Mitochondrial protein PET191 (PET191) in Saccharomyces cerevisiae [Q02772]

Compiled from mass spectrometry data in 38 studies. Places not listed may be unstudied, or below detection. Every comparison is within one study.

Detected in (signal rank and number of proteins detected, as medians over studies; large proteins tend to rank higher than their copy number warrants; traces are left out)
colonies  rank 940 of 2500 (1 study)
cultured cells  rank 1900 of 3800 (33 studies, middle half 1500 to 2200)

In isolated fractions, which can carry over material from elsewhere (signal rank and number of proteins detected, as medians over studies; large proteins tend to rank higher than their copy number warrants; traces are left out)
cultured cells, mitochondria  rank 300 of 3500 (2 studies, 210 to 380)
cultured cells, 3,000 g pellet  rank 460 of 3900 (1 study)
cultured cells, 1,000 g pellet  rank 510 of 3900 (1 study)
cultured cells, 6,000 g pellet  rank 1000 of 4000 (1 study)

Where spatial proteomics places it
mitochondrion  yeast cells

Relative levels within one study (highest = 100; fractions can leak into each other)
fractions of cultured cells: 3,000 g pellet 100, 1,000 g pellet 93, 12,000 g pellet 28, 6,000 g pellet 25, down to 24,000 g pellet 8

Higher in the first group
nitrogen limitation (C/N 30) vs carbon limitation [Saccharomyces cerevisiae chemostat cultures at dilution rate 0.2 per hour]: 1.7x (n=2)
nitrogen limitation (C/N 50) vs carbon limitation [Saccharomyces cerevisiae chemostat cultures at dilution rate 0.2 per hour]: 2.1x (n=2)
nitrogen limitation (C/N 115) vs carbon limitation [Saccharomyces cerevisiae chemostat cultures at dilution rate 0.2 per hour]: 2x (n=2)
prior heat shock vs no heat shock, 1 h glucose starvation [haploid Saccharomyces cerevisiae cells grown in SCD medium]: 1.6x (n=4)

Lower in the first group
replicatively aged vs young cells, both under caloric restriction [whole-cell extracts of Saccharomyces cerevisiae cells sorted by replicative age]: 25x (n=3)
2 h recovery vs YPE growth, wild type [Saccharomyces cerevisiae cells]: 1.6x (n=3)
8 mM DTT (2 h) vs untreated [whole-cell homogenate of Saccharomyces cerevisiae (strain SSY122) cells grown in SCD medium]: 5.6x (n=3)
37 °C vs 23 °C in wild type [mitochondria isolated from Saccharomyces cerevisiae YPH499 cells]: 1.6x (n=4)

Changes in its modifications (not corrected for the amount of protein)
S104 phosphorylation (Q02772): nitrogen starvation vs exponential growth, wild type [Saccharomyces cerevisiae wild-type cells grown in synthetic dextrose complete medium]: 3.3x lower (n=6)